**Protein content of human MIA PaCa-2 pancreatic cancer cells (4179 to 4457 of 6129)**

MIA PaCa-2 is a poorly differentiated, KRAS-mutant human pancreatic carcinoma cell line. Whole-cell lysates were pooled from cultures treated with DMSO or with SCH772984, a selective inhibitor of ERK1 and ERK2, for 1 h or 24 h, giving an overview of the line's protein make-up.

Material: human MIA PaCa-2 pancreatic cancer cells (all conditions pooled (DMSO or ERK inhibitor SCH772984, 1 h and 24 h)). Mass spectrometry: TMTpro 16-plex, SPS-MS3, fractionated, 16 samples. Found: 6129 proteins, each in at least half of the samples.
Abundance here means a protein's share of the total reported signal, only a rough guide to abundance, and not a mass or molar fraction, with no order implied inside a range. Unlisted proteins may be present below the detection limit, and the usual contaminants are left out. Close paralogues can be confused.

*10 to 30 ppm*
Mitochondrial potassium channel ATP-binding subunit (ABCB8) [Q9NUT2]; Beta-centractin (ACTR1B) [P42025]; Actin-related protein 5 (ACTR5) [Q9H9F9]; Disintegrin and metalloproteinase domain-containing protein 17 (ADAM17) [P78536]; Aftiphilin (AFTPH) [Q6ULP2]; Arf-GAP with GTPase, ANK repeat and PH domain-containing protein 3 (AGAP3) [Q96P47]; 1-acyl-sn-glycerol-3-phosphate acyltransferase gamma (AGPAT3) [Q9NRZ7]; UDP-N-acetylglucosamine transferase subunit ALG13 (ALG13) [Q9NP73]; Angiomotin-like protein 2 (AMOTL2) [Q9Y2J4]; Anaphase-promoting complex subunit 10 (ANAPC10) [Q9UM13].
Ankyrin repeat and SAM domain-containing protein 1A (ANKS1A) [Q92625]; AP-3 complex subunit mu-2 (AP3M2) [P53677]; DNA-(apurinic or apyrimidinic site) endonuclease 2 (APEX2) [Q9UBZ4]; Rho guanine nucleotide exchange factor 5 (ARHGEF5) [Q12774]; Abnormal spindle-like microcephaly-associated protein (ASPM) [Q8IZT6]; Cyclic AMP-dependent transcription factor ATF-2 (ATF2) [P15336]; Autophagy-related protein 2 homolog B (ATG2B) [Q96BY7]; ATR-interacting protein (ATRIP) [Q8WXE1]; N-acetyllactosaminide beta-1,3-N-acetylglucosaminyltransferase 2 (B3GNT2) [Q9NY97]; Ubiquitin carboxyl-terminal hydrolase BAP1 (BAP1) [Q92560].
Baculoviral IAP repeat-containing protein 5 (BIRC5) [O15392]; Calcium-binding and coiled-coil domain-containing protein 1 (CALCOCO1) [Q9P1Z2]; Capping protein, Arp2/3 and myosin-I linker protein 2 (CARMIL2) [Q6F5E8]; Chromobox protein homolog 8 (CBX8) [Q9HC52]; Coiled-coil domain-containing protein 85C (CCDC85C) [A6NKD9]; Coiled-coil domain-containing protein 90B, mitochondrial (CCDC90B) [Q9GZT6]; Coiled-coil domain-containing protein 9B (CCDC9B) [Q6ZUT6]; CD320 antigen (CD320) [Q9NPF0]; M-phase inducer phosphatase 3 (CDC25C) [P30307]; Cdc42 effector protein 1 (CDC42EP1) [Q00587].
Cell division control protein 45 homolog (CDC45) [O75419]; Cadherin-3 (CDH3) [P22223]; Cyclin-dependent kinase 11A (CDK11A) [Q9UQ88]; Cyclic GMP-AMP synthase (CGAS) [Q8N884]; CGG triplet repeat-binding protein 1 (CGGBP1) [Q9UFW8]; Coiled-coil-helix-coiled-coil-helix domain-containing protein 5 (CHCHD5) [Q9BSY4]; Chondroitin sulfate synthase 2 (CHPF) [Q8IZ52]; Chromosome transmission fidelity protein 18 homolog (CHTF18) [Q8WVB6]; Cyclin-dependent kinases regulatory subunit 2 (CKS2) [P33552]; CLK4-associating serine/arginine rich protein (CLASRP) [Q8N2M8].
Dual specificity protein kinase CLK1 (CLK1) [P49759]; CCR4-NOT transcription complex subunit 4 (CNOT4) [O95628]; Conserved oligomeric Golgi complex subunit 8 (COG8) [Q96MW5]; COMM domain-containing protein 1 (COMMD1) [Q8N668]; COMM domain-containing protein 9 (COMMD9) [Q9P000]; Coordinator of PRMT5 and differentiation stimulator (COPRS) [Q9NQ92]; Cytochrome c oxidase assembly protein COX11, mitochondrial (COX11) [Q9Y6N1]; Cytochrome c oxidase subunit 6C (COX6C) [P09669]; Cytokine receptor-like factor 3 (CRLF3) [Q8IUI8]; CREB-regulated transcription coactivator 1 (CRTC1) [Q6UUV9].
Procathepsin L (CTSL) [P07711]; CXXC-type zinc finger protein 1 (CXXC1) [Q9P0U4]; Ubiquitin carboxyl-terminal hydrolase CYLD (CYLD) [Q9NQC7]; Dystroglycan 1 (DAG1) [Q14118]; Deoxycytidine kinase (DCK) [P27707]; ATP-dependent DNA helicase DDX11 (DDX11) [Q96FC9]; Protein DENND6A (DENND6A) [Q8IWF6]; Endoribonuclease Dicer (DICER1) [Q9UPY3]; Disks large homolog 5 (DLG5) [Q8TDM6]; Distal membrane-arm assembly complex protein 2 (DMAC2) [Q9NW81].
DnaJ homolog subfamily C member 1 (DNAJC1) [Q96KC8]; Protein Dr1 (DR1) [Q01658]; Cytoplasmic dynein 2 heavy chain 1 (DYNC2H1) [Q8NCM8]; Dynein light chain Tctex-type 1 (DYNLT1) [P63172]; 3-beta-hydroxysteroid-Delta(8),Delta(7)-isomerase (EBP) [Q15125]; EEF1A lysine methyltransferase 1 (EEF1AKMT1) [Q8WVE0]; RNA polymerase II elongation factor ELL (ELL) [P55199]; Mammalian ependymin-related protein 1 (EPDR1) [Q9UM22]; Ephrin type-A receptor 7 (EPHA7) [Q15375]; DNA excision repair protein ERCC-6 (ERCC6) [Q03468].
N-acetyltransferase ESCO2 (ESCO2) [Q56NI9]; Exonuclease 3'-5' domain-containing protein 2 (EXD2) [Q9NVH0]; Protein FAM107B (FAM107B) [Q9H098]; Glycosaminoglycan xylosylkinase (FAM20B) [O75063]; Protein FAM234A (FAM234A) [Q9H0X4]; Protein FAM32A (FAM32A) [Q9Y421]; F-box only protein 30 (FBXO30) [Q8TB52]; Four and a half LIM domains protein 3 (FHL3) [Q13643]; Acidic fibroblast growth factor intracellular-binding protein (FIBP) [O43427]; Protein farnesyltransferase subunit beta (FNTB) [P49356].
Folylpolyglutamate synthase, mitochondrial (FPGS) [Q05932]; Fucose-1-phosphate guanylyltransferase (FPGT) [O14772]; FERM domain-containing protein 8 (FRMD8) [Q9BZ67]; Glutamyl-tRNA(Gln) amidotransferase subunit B, mitochondrial (GATB) [O75879]; ADP-ribosylation factor-binding protein GGA2 (GGA2) [Q9UJY4]; Glutathione hydrolase 1 proenzyme (GGT1/GGT3P/GGT2P) [P19440]; GRB10-interacting GYF protein 1 (GIGYF1) [O75420]; Vesicle transport protein GOT1B (GOLT1B) [Q9Y3E0]; G patch domain-containing protein 11 (GPATCH11) [Q8N954]; G patch domain-containing protein 2 (GPATCH2) [Q9NW75].
G protein pathway suppressor 2 (GPS2) [Q13227]; Maleylacetoacetate isomerase (GSTZ1) [O43708]; 5'-deoxynucleotidase HDDC2 (HDDC2) [Q7Z4H3]; Probable E3 ubiquitin-protein ligase HECTD4 (HECTD4) [Q9Y4D8]; DNA helicase B (HELB) [Q8NG08]; Transcription factor HES-1 (HES1) [Q14469]; Holliday junction recognition protein (HJURP) [Q8NCD3]; High mobility group nucleosome-binding domain-containing protein 3 (HMGN3) [Q15651]; Heparan sulfate 2-O-sulfotransferase 1 (HS2ST1) [Q7LGA3]; Putative hydroxypyruvate isomerase (HYI) [Q5T013].
Protein-S-isoprenylcysteine O-methyltransferase (ICMT) [O60725]; Gamma-interferon-inducible lysosomal thiol reductase (IFI30) [P13284]; Intraflagellar transport protein 140 homolog (IFT140) [Q96RY7]; Intraflagellar transport protein 22 homolog (IFT22) [Q9H7X7]; Intraflagellar transport protein 70B (IFT70B/IFT70A) [Q8N4P2]; Intraflagellar transport protein 88 homolog (IFT88) [Q13099]; Integrator complex subunit 2 (INTS2) [Q9H0H0]; Integrator complex subunit 8 (INTS8) [Q75QN2]; KAT8 regulatory NSL complex subunit 3 (KANSL3) [Q9P2N6]; Katanin p60 ATPase-containing subunit A1 (KATNA1) [O75449].
Katanin p80 WD40 repeat-containing subunit B1 (KATNB1) [Q9BVA0]; Kinesin-associated protein 3 (KIFAP3) [Q92845]; Histone-lysine N-methyltransferase 2B (KMT2B) [Q9UMN6]; Inactive histone-lysine N-methyltransferase 2E (KMT2E) [Q8IZD2]; LINE-1 retrotransposable element ORF1 protein (L1RE1) [Q9UN81]; Ragulator complex protein LAMTOR3 (LAMTOR3) [Q9UHA4]; LEM domain-containing protein 2 (LEMD2) [Q8NC56]; Protein LIAT1 (LIAT1) [Q6ZQX7]; LIM domain-containing protein 1 (LIMD1) [Q9UGP4]; Leucine-rich repeat-containing protein 41 (LRRC41) [Q15345].
Volume-regulated anion channel subunit LRRC8D (LRRC8D) [Q7L1W4]; U6 snRNA-associated Sm-like protein LSm1 (LSM1) [O15116]; Tumor necrosis factor receptor superfamily member 3 (LTBR) [P36941]; LYR motif-containing protein 2 (LYRM2) [Q9NU23]; LysM and putative peptidoglycan-binding domain-containing protein 2 (LYSMD2) [Q8IV50]; Leucine-zipper-like transcriptional regulator 1 (LZTR1) [Q8N653]; Mucosa-associated lymphoid tissue lymphoma translocation protein 1 (MALT1) [Q9UDY8]; Dual specificity mitogen-activated protein kinase kinase 7 (MAP2K7) [O14733]; MAP/microtubule affinity-regulating kinase 3 (MARK3) [P27448]; Serine/threonine-protein kinase greatwall (MASTL) [Q96GX5].
Acyl-coenzyme A thioesterase MBLAC2 (MBLAC2) [Q68D91]; Multiple coagulation factor deficiency protein 2 (MCFD2) [Q8NI22]; Mediator of RNA polymerase II transcription subunit 18 (MED18) [Q9BUE0]; Mediator of RNA polymerase II transcription subunit 21 (MED21) [Q13503]; Mediator of RNA polymerase II transcription subunit 28 (MED28) [Q9H204]; N(6)-adenosine-methyltransferase non-catalytic subunit METTL14 (METTL14) [Q9HCE5]; 12S rRNA N(4)-cytidine methyltransferase METTL15 (METTL15) [A6NJ78]; Microfibrillar-associated protein 1 (MFAP1) [P55081]; Uroporphyrinogen-III synthase (Mgu) [P10746]; MICAL-like protein 1 (MICALL1) [Q8N3F8].
Alternative protein MKKS (MKKS) [Q9HB66]; M-phase phosphoprotein 6 (MPHOSPH6) [Q99547]; Large ribosomal subunit protein bL28m (MRPL28) [Q13084]; Methylenetetrahydrofolate reductase (NADPH) (MTHFR) [P42898]; Myeloid-associated differentiation marker (MYADM) [Q96S97]; Unconventional myosin-IXa (MYO9A) [B2RTY4]; Nuclear receptor coactivator 3 (NCOA3) [Q9Y6Q9]; Neuronal calcium sensor 1 (NCS1) [P62166]; NADH dehydrogenase [ubiquinone] 1 beta subcomplex subunit 9 (NDUFB9) [Q9Y6M9]; NADH dehydrogenase [ubiquinone] 1 subunit C2 (NDUFC2/NDUFC2-KCTD14) [O95298].
Nuclear factor 1 X-type (NFIX) [Q14938]; NK-tumor recognition protein (NKTR) [P30414]; Nuclear receptor 2C2-associated protein (NR2C2AP) [Q86WQ0]; Histone-lysine N-methyltransferase, H3 lysine-36 specific (NSD1) [Q96L73]; Histone-lysine N-methyltransferase NSD3 (NSD3) [Q9BZ95]; Protein FAN (NSMAF) [Q92636]; 7-methylguanosine phosphate-specific 5'-nucleotidase (NT5C3B) [Q969T7]; 5'-nucleotidase domain-containing protein 2 (NT5DC2) [Q9H857]; Protein OS-9 (OS9) [Q13438]; Oxidoreductase NAD-binding domain-containing protein 1 (OXNAD1) [Q96HP4].
Oxidation resistance protein 1 (OXR1) [Q8N573]; Poly(rC)-binding protein 4 (PCBP4) [P57723]; Pyroglutamyl-peptidase 1 (PGPEP1) [Q9NXJ5]; Phagosome assembly factor 1 (PHAF1) [Q9BSU1]; PHD and RING finger domain-containing protein 1 (PHRF1) [Q9P1Y6]; 5-phosphohydroxy-L-lysine phospho-lyase (PHYKPL) [Q8IUZ5]; E3 SUMO-protein ligase PIAS2 (PIAS2) [O75928]; GPI-anchor transamidase (PIGK) [Q92643]; Phosphatidylinositol 4-phosphate 5-kinase type-1 alpha (PIP5K1A) [Q99755]; PITH domain-containing protein 1 (PITHD1) [Q9GZP4].
Lysosomal phospholipase A and acyltransferase (PLA2G15) [Q8NCC3]; 1-phosphatidylinositol 4,5-bisphosphate phosphodiesterase gamma-2 (PLCG2) [P16885]; Pleckstrin homology domain-containing family M member 2 (PLEKHM2) [Q8IWE5]; Phospholipid phosphatase 1 (PLPP1) [O14494]; Plexin-A1 (PLXNA1) [Q9UIW2]; PRA1 family protein 2 (PRAF2) [O60831]; PRKR-interacting protein 1 (PRKRIP1) [Q9H875]; Poliovirus receptor (PVR) [P15151]; Ras-related protein Rab-12 (RAB12) [Q6IQ22]; Ras-related protein Rab-3D (RAB3D) [O95716].
Ras-related protein Rab-4A (RAB4A) [P20338]; Rab-like protein 2B (RABL2B/RABL2A) [Q9UNT1]; Cell cycle checkpoint protein RAD1 (RAD1) [O60671]; Ral GTPase-activating protein subunit alpha-1 (RALGAPA1) [Q6GYQ0]; Putative RNA-binding protein 15B (RBM15B) [Q8NDT2]; RNA-binding protein 45 (RBM45) [Q8IUH3]; Retinol dehydrogenase 13 (RDH13) [Q8NBN7]; DNA-binding protein REPIN1 (REPIN1) [Q9BWE0]; Mitochondrial Rho GTPase 1 (RHOT1) [Q8IXI2]; RILP-like protein 1 (RILPL1) [Q5EBL4].
Ribosomal oxygenase 1 (RIOX1) [Q9H6W3]; Required for meiotic nuclear division protein 1 homolog (RMND1) [Q9NWS8]; E3 ubiquitin-protein transferase RMND5A (RMND5A) [Q9H871]; E3 ubiquitin-protein ligase RNF185 (RNF185) [Q96GF1]; E3 ubiquitin-protein ligase RNF31 (RNF31) [Q96EP0]; E3 ubiquitin-protein ligase RNF34 (RNF34) [Q969K3]; Ribonuclease P protein subunit p25 (RPP25) [Q9BUL9]; Active regulator of SIRT1 (RPS19BP1) [Q86WX3]; RRP15-like protein (RRP15) [Q9Y3B9]; Sterile alpha motif domain-containing protein 1 (SAMD1) [Q6SPF0].
Myotubularin-related protein 5 (SBF1) [O95248]; Serologically defined colon cancer antigen 8 (SDCCAG8) [Q86SQ7]; Sphingosine-1-phosphate phosphatase 1 (SGPP1) [Q9BX95]; NAD-dependent protein deacetylase sirtuin-3, mitochondrial (SIRT3) [Q9NTG7]; SLAIN motif-containing protein 2 (SLAIN2) [Q9P270]; Reduced folate transporter (SLC19A1) [P41440]; Sodium-dependent phosphate transporter 1 (SLC20A1) [Q8WUM9]; Peroxisomal membrane protein PMP34 (SLC25A17) [O43808]; Long-chain fatty acid transport protein 1 (SLC27A1) [Q6PCB7]; CMP-sialic acid transporter (SLC35A1) [P78382].
Mothers against decapentaplegic homolog 2 (SMAD2) [Q15796]; SWI/SNF-related matrix-associated actin-dependent regulator of chromatin subfamily D member 1 (SMARCD1) [Q96GM5]; SWI/SNF-related matrix-associated actin-dependent regulator of chromatin subfamily E member 1 (SMARCE1) [Q969G3]; Nonsense-mediated mRNA decay factor SMG7 (SMG7) [Q92540]; Protein Spindly (SPDL1) [Q96EA4]; Cytospin-B (SPECC1) [Q5M775]; Spindlin-1 (SPIN1) [Q9Y657]; Protein sprouty homolog 2 (SPRY2) [O43597]; Synaptojanin-2 (SYNJ2) [O15056]; Translational activator of cytochrome c oxidase 1 (TACO1) [Q9BSH4].
Transcription initiation factor TFIID subunit 12 (TAF12) [Q16514]; Transcription initiation factor TFIID subunit 5 (TAF5) [Q15542]; RISC-loading complex subunit TARBP2 (TARBP2) [Q15633]; TBC1 domain family member 22A (TBC1D22A) [Q8WUA7]; TBC1 domain family member 24 (TBC1D24) [Q9ULP9]; Transcription factor 20 (TCF20) [Q9UGU0]; Testis-expressed protein 2 (TEX2) [Q8IWB9]; Transforming growth factor-beta receptor-associated protein 1 (TGFBRAP1) [Q8WUH2]; Calcium load-activated calcium channel (TMCO1) [Q9UM00]; Protein TMED8 (TMED8) [Q6PL24].
Transmembrane protein 11, mitochondrial (TMEM11) [P17152]; Transmembrane protein 115 (TMEM115) [Q12893]; Transmembrane protein 87B (TMEM87B) [Q96K49]; Tumor necrosis factor alpha-induced protein 2 (TNFAIP2) [Q03169]; Trinucleotide repeat-containing gene 6A protein (TNRC6A) [Q8NDV7]; Mitochondrial import receptor subunit TOM20 homolog (TOMM20) [Q15388]; Apoptosis-stimulating of p53 protein 2 (TP53BP2) [Q13625]; EKC/KEOPS complex subunit TPRKB (TPRKB) [Q9Y3C4]; TRAF3-interacting protein 1 (TRAF3IP1) [Q8TDR0]; Trafficking protein particle complex subunit 5 (TRAPPC5) [Q8IUR0].
Zinc finger protein RFP (TRIM27) [P14373]; Tripartite motif-containing protein 5 (TRIM5) [Q9C035]; Testis-specific Y-encoded-like protein 2 (TSPYL2) [Q9H2G4]; U5 small nuclear ribonucleoprotein TSSC4 (TSSC4) [Q9Y5U2]; Gamma-tubulin complex component 4 (TUBGCP4) [Q9UGJ1]; Terminal uridylyltransferase 4 (TUT4) [Q5TAX3]; Thioredoxin, mitochondrial (TXN2) [Q99757]; Thioredoxin domain-containing protein 15 (TXNDC15) [Q96J42]; Thioredoxin-like protein 4B (TXNL4B) [Q9NX01]; S-adenosyl-L-methionine-dependent tRNA 4-demethylwyosine synthase TYW1 (TYW1/TYW1B) [Q9NV66].
tRNA wybutosine-synthesizing protein 3 homolog (TYW3) [Q6IPR3]; Ubiquitin-conjugating enzyme E2 E3 (UBE2E3) [Q969T4]; Ubiquitin-conjugating enzyme E2 H (UBE2H) [P62256]; UBX domain-containing protein 6 (UBXN6) [Q9BZV1]; Vesicle transport protein USE1 (USE1) [Q9NZ43]; Ubiquitin carboxyl-terminal hydrolase 25 (USP25) [Q9UHP3]; Ubiquitin carboxyl-terminal hydrolase 32 (USP32) [Q8NFA0]; Ventricular zone-expressed PH domain-containing protein homolog 1 (VEPH1) [Q14D04]; Vacuolar protein sorting-associated protein 52 homolog (VPS52) [Q8N1B4]; WASH complex subunit 3 (WASHC3) [Q9Y3C0].
WD repeat and coiled-coil-containing protein (WDCP) [Q9H6R7]; WD repeat-containing protein 35 (WDR35) [Q9P2L0]; WD repeat-containing protein 41 (WDR41) [Q9HAD4]; WD repeat-containing protein 47 (WDR47) [O94967]; WD repeat-containing protein 89 (WDR89) [Q96FK6]; WD repeat, SAM and U-box domain-containing protein 1 (WDSUB1) [Q8N9V3]; NEDD4-like E3 ubiquitin-protein ligase WWP2 (WWP2) [O00308]; DNA repair protein complementing XP-C cells (XPC) [Q01831]; Xyloside xylosyltransferase 1 (XXYLT1) [Q8NBI6]; YEATS domain-containing protein 2 (YEATS2) [Q9ULM3].
Transcriptional regulator Kaiso (ZBTB33) [Q86T24]; Zinc finger C2HC domain-containing protein 1A (ZC2HC1A) [Q96GY0]; Zinc finger E-box-binding homeobox 1 (ZEB1) [P37275]; AN1-type zinc finger protein 5 (ZFAND5) [O76080]; mRNA decay activator protein ZFP36L1 (ZFP36L1) [Q07352]; Zinc finger protein 106 (ZNF106) [Q9H2Y7]; Zinc finger protein 384 (ZNF384) [Q8TF68]; Zinc finger protein 574 (ZNF574) [Q6ZN55]; Zinc finger protein 768 (ZNF768) [Q9H5H4].